== IFT172 (Intraflagellar transport protein 172 homolog) in Homo sapiens ==

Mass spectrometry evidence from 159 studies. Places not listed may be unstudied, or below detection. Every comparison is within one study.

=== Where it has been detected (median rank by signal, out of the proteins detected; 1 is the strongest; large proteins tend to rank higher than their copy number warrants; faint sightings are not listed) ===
chorionic villi [rank 73 of 1500 (1 study)]
decidua [rank 210 of 1900 (1 study)]
nasal epithelium ALI culture [rank 420 of 4300 (1 study)]
nasal epithelium ALI culture (Homo sapiens with Severe acute respiratory syndrome coronavirus 2) [rank 510 of 4300 (1 study)]
lymph node [rank 410 of 2000 (1 study)]
thyroid [rank 420 of 1900 (1 study)]
small airway [rank 570 of 2600 (1 study)]
testis [rank 1100 of 5700 (1 study)]
honeycomb cyst airway [rank 1000 of 3500 (1 study)]
urinary bladder [rank 760 of 1600 (1 study)]
bronchoalveolar lavage fluid [rank 1400 of 4600 (1 study)]
sperm [rank 1500 of 5000 (5 studies, 960 to 3200)]
tumor pericytes [rank 1700 of 5600 (1 study)]
air-liquid interface bronchial epithelial cultures (Homo sapiens with Rhinovirus C) [rank 1100 of 1900 (1 study)]
bronchial epithelial cells [rank 1500 of 3700 (1 study)]
cerebral organoids [rank 2200 of 7300 (2 studies, 1600 to 2900)]
D283 Med cells [rank 2700 of 9600 (1 study)]
differentiated neurons [rank 1700 of 3200 (1 study)]
NB1 cells [rank 2700 of 8300 (2 studies, 900 to 4600)]
BT-549 cells [rank 2800 of 7500 (1 study)]
iPSC-derived neural cells [rank 3000 of 8300 (1 study)]
kidney tubular epithelial cells [rank 3200 of 9200 (1 study)]
ARPE-19 cells [rank 3100 of 8300 (1 study)]
HEK293 cells [rank 3100 of 7900 (12 studies, middle half 2600 to 4600)]
TIG-3 cells [rank 3000 of 6700 (1 study)]
hCMEC/D3 cells [rank 2800 of 5500 (2 studies, 1000 to 4500)]
articular chondrocytes [rank 3200 of 7200 (1 study)]
valve interstitial cells [rank 3400 of 7600 (1 study)]
SH-SY5Y cells [rank 3900 of 9400 (5 studies, 1300 to 6300)]
renal proximal tubular epithelial cells [rank 3600 of 7500 (1 study)]
A375 cells [rank 3700 of 7900 (2 studies, 2100 to 5200)]
lentoid bodies [rank 3900 of 8700 (1 study)]
Flp-In 293 cells [rank 3700 of 7700 (1 study)]
tumor [rank 3400 of 6200 (1 study)]
renal proximal tubular epithelial cells (Homo sapiens with BK polyomavirus) [rank 3700 of 7500 (1 study)]
HEK293T cells [rank 3800 of 7700 (12 studies, middle half 3400 to 4600)]
LNCaP cells [rank 3800 of 7600 (2 studies, 3000 to 4600)]
HaCaT cells (Homo sapiens with Human alphaherpesvirus 1) [rank 3500 of 6600 (1 study)]
SW1990 cells [rank 3700 of 7000 (1 study)]
hTERT RPE-1 cells [rank 3700 of 7100 (1 study)]
MAST109 cells [rank 4200 of 8700 (1 study)]
soleus muscle [rank 3400 of 5800 (1 study)]
LNCaP AI cells [rank 3700 of 6700 (1 study)]
Mast97 cells [rank 4200 of 8700 (1 study)]
HAP1 cells [rank 3900 of 7600 (5 studies, 2700 to 4500)]
iPSC-derived cardiomyocytes [rank 4200 of 8600 (2 studies, 3500 to 4900)]
KCNR cells [rank 4300 of 8700 (1 study)]
A549 cells (Homo sapiens with Simian adenovirus Y25 with Severe acute respiratory syndrome coronavirus 2) [rank 3700 of 6400 (1 study)]
retinal pigment epithelium [rank 3900 of 7100 (1 study)]
embryonic stem cells [rank 4400 of 9300 (2 studies, 3900 to 5000)]
1321N1 cells [rank 4800 of 11000 (1 study)]
HEK293 Flp-In cells [rank 4300 of 8400 (1 study)]
foreskin fibroblasts [rank 4000 of 7200 (1 study)]
bone marrow mesenchymal stem cells [rank 3500 of 5500 (2 studies, 2800 to 4300)]
mesangial cells [rank 4000 of 6800 (1 study)]
prefrontal cortex [rank 4500 of 8500 (1 study)]
iPSC-derived midbrain progenitor cells [rank 4000 of 6700 (1 study)]
urothelial cells (Homo sapiens with BK polyomavirus) [rank 4300 of 7500 (1 study)]
HaCaT cells [rank 4300 of 7500 (2 studies, 3800 to 4800)]
neural progenitor cells [rank 4300 of 7500 (2 studies, 3600 to 5000)]
iPSC-derived neuronal cells [rank 4400 of 7600 (1 study)]
urothelial cells [rank 4300 of 7500 (1 study)]
Jurkat cells [rank 4500 of 7700 (3 studies, 3700 to 5700)]
QBI-293 cells [rank 4300 of 7000 (1 study)]
K562 cells [rank 4100 of 6600 (2 studies, 3700 to 4600)]
mesenchymal stem cells [rank 4300 of 6900 (2 studies, 3400 to 5100)]
embryoid bodies [rank 4400 of 7200 (1 study)]
HT-1080 cells [rank 4900 of 8900 (1 study)]
osteoblasts [rank 4400 of 7100 (1 study)]
iPSC-derived macrophages [rank 5000 of 9100 (1 study)]
iPSC-derived astrocytes (Homo sapiens with JC polyomavirus) [rank 4600 of 7600 (1 study)]
A549 cells [rank 4600 of 7600 (4 studies, 3700 to 6100)]
synovial membrane [rank 4400 of 7000 (1 study)]
RKO cells [rank 4600 of 7300 (1 study)]
iPSC-derived retinal pigment epithelium [rank 4700 of 7600 (1 study)]
MDA-MB-468 cells [rank 5600 of 11000 (1 study)]
CD34+ hematopoietic stem/progenitor cells [rank 4500 of 7000 (1 study)]
DAOY cells [rank 4600 of 7000 (1 study)]
GP2d cells [rank 4300 of 6200 (1 study)]
cancer cell lines [rank 4700 of 7300 (1 study)]
Ishikawa cells [rank 4500 of 6800 (1 study)]
K029A cells [rank 4300 of 6300 (1 study)]
Calu-3 cells (Homo sapiens with Severe acute respiratory syndrome coronavirus 2) [rank 4700 of 7400 (1 study)]
fibroblasts (Homo sapiens with Murine respirovirus) [rank 4700 of 7300 (1 study)]
fibroblasts [rank 4700 of 7300 (1 study)]
LM2 cells [rank 4700 of 7400 (1 study)]
Huh7 cells [rank 5800 of 11000 (1 study)]
induced pluripotent stem cells [rank 5000 of 8000 (3 studies, 5000 to 5200)]
hESC-derived organoids [rank 4800 of 7200 (1 study)]
cultured breast cell line [rank 4700 of 6900 (1 study)]
MD55A3 cells [rank 5000 of 7700 (1 study)]
A-498 cells [rank 4900 of 7400 (1 study)]
HCT116 cells [rank 5400 of 9000 (3 studies, 4700 to 5700)]
osteosarcoma cells [rank 4900 of 7100 (1 study)]
SK-MEL-28 cells [rank 6000 of 11000 (1 study)]
A549 cells (Homo sapiens with Influenza A virus) [rank 5500 of 8800 (2 studies, 5000 to 6000)]
HFFF-TERT fibroblasts (Homo sapiens with human cytomegalovirus) [rank 5000 of 7300 (1 study)]
MDA-MB-231 cells [rank 5700 of 9300 (4 studies, 2600 to 6300)]
NCI-H660 cells [rank 5700 of 9500 (1 study)]
KBM-7 cells [rank 5100 of 7500 (1 study)]
PC-3 cells [rank 5700 of 9000 (1 study)]
293T cells (Homo sapiens with Severe acute respiratory syndrome coronavirus 2) [rank 5300 of 7600 (1 study)]
LS180 cells [rank 6300 of 11000 (1 study)]
293T cells [rank 5300 of 7600 (1 study)]
COR-L24 cells [rank 5800 of 8500 (1 study)]
BT-20 cells [rank 5700 of 8100 (1 study)]

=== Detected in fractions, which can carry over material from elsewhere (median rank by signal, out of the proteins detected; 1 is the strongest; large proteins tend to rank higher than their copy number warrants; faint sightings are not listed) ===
Man-13 embryonic stem cells, culture medium [rank 66 of 2300 (1 study)]
ARPE-19 cells, extracellular vesicles [rank 270 of 1700 (1 study)]
HIPEC cells, extracellular vesicles [rank 570 of 2200 (1 study)]

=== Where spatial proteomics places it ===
nucleus (UniProt gives cell projection and cilium) [U2OS cells, CFBE41o- cells]
cytosol (UniProt gives cell projection and cilium) [NCI-H2009 cells]
centrosome (UniProt gives cell projection and cilium) [HEK293 cells]

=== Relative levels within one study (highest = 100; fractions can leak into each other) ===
T47D cells 100, CAL-51 cells 91, MDA-MB-157 cells 81, HCC1419 cells 71, down to SUM149PT cells 53
COG-LL-402h cells 100, MOLT-14 cells 99, 380 cells 96, RPMI-8402 cells 95, down to 697 cells 19
HEK293T cells 100, SK-N-AS cells 46, CAL-33 cells 39, Jurkat cells 27
HEK293T cells 100, RPE1 cells 73, HCT116 cells 43, U2OS cells 24

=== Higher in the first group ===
22Rv1 prostate cancer cells vs benign RWPE-1 cells, both in MEM, in human 22Rv1 prostate cancer cells vs human RWPE-1 benign prostate epithelial cells: 2.2-fold (n=3)
30 days of differentiation vs undifferentiated stem cells, in human neocortex-derived neuroepithelial stem cell cultures: 12-fold (n=3)
60 days of differentiation vs undifferentiated stem cells, in human neocortex-derived neuroepithelial stem cell cultures: 15-fold (n=3)
90 days of differentiation vs undifferentiated stem cells, in human neocortex-derived neuroepithelial stem cell cultures: 11-fold (n=3)
120 days of differentiation vs undifferentiated stem cells, in human neocortex-derived neuroepithelial stem cell cultures: 9.6-fold (n=2)
embryoid bodies vs iPSCs, in embryoid bodies differentiated from human hi12 iPSCs vs human hi12 induced pluripotent stem cells: 1.4-fold (n=3)
embryoid body differentiation vs undifferentiated stem cells, in embryoid bodies differentiated from human H9 embryonic stem cells vs human H9 embryonic stem cells: 1.4-fold (n=3)
gefitinib-resistant HCC827/GR vs parental HCC827, in human HCC827 lung adenocarcinoma cells: 1.5-fold (n=3)
14 days on 2D polystyrene vs day 0, in CD34-positive hematopoietic stem cells from mobilized peripheral blood of healthy donors, expanded in vitro: 6.2-fold (n=4)
LNCaP prostate cancer cells vs benign RWPE-1 cells, both in MEM, in human LNCaP prostate cancer cells vs human RWPE-1 benign prostate epithelial cells: 2.5-fold (n=3)
PC3 prostate cancer cells vs benign RWPE-1 cells, both in MEM, in human PC3 prostate cancer cells vs human RWPE-1 benign prostate epithelial cells: 2.7-fold (n=3)
day 8 vs day 0 of neuronal induction, 2D culture, in human ReNcell neural stem cells differentiated into neurons: 1.4-fold (n=2)
day 3 vs day 0 of neuronal induction, 3D culture, in human ReNcell neural stem cells differentiated into neurons: 1.4-fold (n=2)
day 8 vs day 0 of neuronal induction, 3D culture, in human ReNcell neural stem cells differentiated into neurons: 1.5-fold (n=2)
day 18 vs day 0 of neuronal induction, 3D culture, in human ReNcell neural stem cells differentiated into neurons: 1.4-fold (n=2)
KSFM vs MEM culture medium in RWPE-1 cells, in human RWPE-1 benign prostate epithelial cells: 1.8-fold (n=3)

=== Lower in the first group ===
riboflavin-deficient vs 1 µM riboflavin medium, 144 h, in human A375 melanoma cells: 1.5-fold (n=5)
term vs second trimester gestation, in extracellular vesicles isolated from human amniotic fluid: 1.8-fold (n=6)
triple-negative breast tumor vs matched adjacent non-tumor tissue, in surgically resected breast tissue from patients with triple-negative breast cancer: 1.5-fold (n=9)
covalent PIN1 inhibitor CL41 vs DMSO, in cultured human cells: 1.8-fold (n=2)
covalent PIN1 inhibitor CL71 vs DMSO, in cultured human cells: 1.7-fold (n=2)
covalent PIN1 inhibitor CL74 vs DMSO, in cultured human cells: 1.3-fold (n=2)
STIL vs FOXJ1-negative epithelium, in laser-microdissected epithelial cells from human fallopian tube lesions and high-grade serous carcinoma: 1.7-fold (n=8)
p53 signature vs FOXJ1-negative epithelium, in laser-microdissected epithelial cells from human fallopian tube lesions and high-grade serous carcinoma: 2.4-fold (n=5)
invasive carcinoma vs FOXJ1-negative epithelium, in laser-microdissected epithelial cells from human fallopian tube lesions and high-grade serous carcinoma: 2.4-fold (n=6)
5 µM FRB44 vs untreated, in patient-derived GNS166 glioma stem cells cultured as adherent neural stem cell cultures: 1.5-fold (n=4)
CB039 (24 h) vs DMSO, in human HCT-116 colon cancer cells: 2-fold (n=4)
CB093 (24 h) vs DMSO, in human HCT-116 colon cancer cells: 1.9-fold (n=4)
chronic heat stress 39 °C for 4 days vs 37 °C, Hsp90α knockout, in human HEK293T cells: 1.7-fold (n=3)
narciclasine (24 h) vs DMSO, in human HMC3 microglial cells: 2.5-fold (n=3)
Torin2 (24 h) vs DMSO, in human HMC3 microglial cells: 2.7-fold (n=3)
DMAG-17 (3 days) vs untreated, in proliferative early-passage human IMR90 lung fibroblasts: 2.3-fold (n=3)
iPSC 201B7 vs parental dermal fibroblasts, in human induced pluripotent stem cells 201B7 vs human dermal fibroblasts HDF1388 in culture: 3-fold (n=3)
day 60 vs day 5 of maturation, wild type, in human iPSC-derived cardiomyocytes: 6.9-fold (n=3)
day 60 vs day 5 of maturation, cTnC D65A mutant, in human iPSC-derived cardiomyocytes: 4.4-fold (n=3)
day 10 of neuronal differentiation vs undifferentiated iPSCs, in human KOLF2.1J iPSCs differentiated into neurons in culture: 1.5-fold (n=5)
day 21 of neuronal differentiation vs undifferentiated iPSCs, in human KOLF2.1J iPSCs differentiated into neurons in culture: 1.8-fold (n=5)
day 28 of neuronal differentiation vs undifferentiated iPSCs, in human KOLF2.1J iPSCs differentiated into neurons in culture: 1.7-fold (n=5)
day 4 of differentiation vs day 0 iPSCs, in human Ff-I01 iPSCs differentiated into hepatocyte-like cells in 2D culture: 1.6-fold (n=2)
day 7 of differentiation vs day 0 iPSCs, in human Ff-I01 iPSCs differentiated into hepatocyte-like cells in 2D culture: 1.7-fold (n=3)
day 9 of differentiation vs day 0 iPSCs, in human Ff-I01 iPSCs differentiated into hepatocyte-like cells in 2D culture: 1.6-fold (n=3)
day 11 of differentiation vs day 0 iPSCs, in human Ff-I01 iPSCs differentiated into hepatocyte-like cells in 2D culture: 1.7-fold (n=3); this study has 3 more such comparisons
10 nM R1881 vs ethanol vehicle, in human LNCaP cells grown in charcoal-stripped serum medium: 1.7-fold (n=3)
differentiated vs undifferentiated, wild type, in human SH-SY5Y neuroblastoma cells: 4.7-fold (n=3)
500 nM decitabine vs untreated, in human SKOV3-IP1 ovarian cancer cells: 2.2-fold (n=3)
stage T2-T3 grade 3 vs stage Ta grade 1 tumours, in urothelial bladder cancer tissue from patients: 2.2-fold (n=6)
reconditioning with whole blood vs decellularized, in tissue-engineered human veins: 1.4-fold (n=15)

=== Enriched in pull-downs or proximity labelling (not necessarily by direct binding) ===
RAF1-TurboID vs GFP-TurboID, both in full medium, in streptavidin pull-downs of biotinylated proteins from human cells with doxycycline-inducible TurboID fusions: 2.4-fold (n=3)
RAF1-TurboID vs GFP-TurboID, both amino acid starved for 30 min, in streptavidin pull-downs of biotinylated proteins from human cells with doxycycline-inducible TurboID fusions: 2-fold (n=3)
RAF1 catalytic domain-TurboID vs GFP-TurboID, both in full medium, in streptavidin pull-downs of biotinylated proteins from human cells with doxycycline-inducible TurboID fusions: 2.3-fold (n=3)
RAF1 catalytic domain-TurboID vs GFP-TurboID, both serum starved for 20 h, in streptavidin pull-downs of biotinylated proteins from human cells with doxycycline-inducible TurboID fusions: 2.1-fold (n=3)
RAF1 catalytic domain-TurboID vs GFP-TurboID, both amino acid starved for 30 min, in streptavidin pull-downs of biotinylated proteins from human cells with doxycycline-inducible TurboID fusions: 2.3-fold (n=3)
SH-SZT2 pull-down (starved) vs SH-GFP pull-down, in anti-Strep pull-downs from human HEK293 Flp-In T-REx cells inducibly expressing SH-tagged bait: 19-fold (n=6)
TurboID-RNF10 (24 h) pull-down vs TurboID-eGFP (6 h induction) pull-down, in streptavidin pull-downs of biotinylated proteins from human HEK293 Flp-In cells expressing TurboID-RNF10 vs streptavidin pull-downs of biotinylated proteins from human HEK293 Flp-In cells expressing TurboID-eGFP: 4.7-fold (n=3)
FLAG-TTC30A pull-down vs untagged Cas9 control pull-down, in anti-FLAG pull-downs from human HEK293T cells: 660-fold (n=6)
FLAG-TTC30B pull-down vs untagged Cas9 control pull-down, in anti-FLAG pull-downs from human HEK293T cells: 150-fold (n=6)
FLAG-TTC30A pull-down vs untagged control, in anti-FLAG pull-downs from human HEK293T cells, serum starved for 16 h: 1000-fold (n=6)
FLAG-TTC30B pull-down vs untagged control, in anti-FLAG pull-downs from human HEK293T cells, serum starved for 16 h: 230-fold (n=6)
LCA5 pull-down vs RAF1 control pull-down, in Cas9 control cells, in Strep/FLAG-tag pull-downs from human HEK293T cells: 800-fold (n=4)
IFT88 pull-down vs RAF1 control pull-down, in Cas9 control cells, in Strep/FLAG-tag pull-downs from human HEK293T cells: 19-fold (n=4); this study has 3 more such comparisons
TTC30A wild type pull-down vs control-transfected cells, in Strep-Tactin pull-downs from human HEK293T cells: 900-fold (n=6)
TTC30B wild type pull-down vs control-transfected cells, in Strep-Tactin pull-downs from human HEK293T cells: 260-fold (n=6)
V5-CT45 pull-down vs V5 alone, in anti-V5 pull-downs from human OVCAR5 ovarian cancer cells: quantified only in OVCAR5 V5-CT45 (n=3)
GFP-WDR34 wild type pull-down vs GFP alone, in GFP-trap pull-downs from human RPE1 WDR34-knockout cells stably expressing GFP-tagged proteins, after DSP cross-linking: 2.5-fold (n=3)
MX2-TurboID fusion vs TurboID released from MX2 (T2A control), both infected with HSV-1, in streptavidin pull-downs of biotinylated proteins from human U87-MG cells expressing doxycycline-induced MX2 constructs with TurboID: quantified only in MX2 HSV-1 (n=4)

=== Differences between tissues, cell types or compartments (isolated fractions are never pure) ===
FOXJ1-positive vs FOXJ1-negative epithelium, in laser-microdissected epithelial cells from human fallopian tube lesions and high-grade serous carcinoma: 3-fold higher (n=25)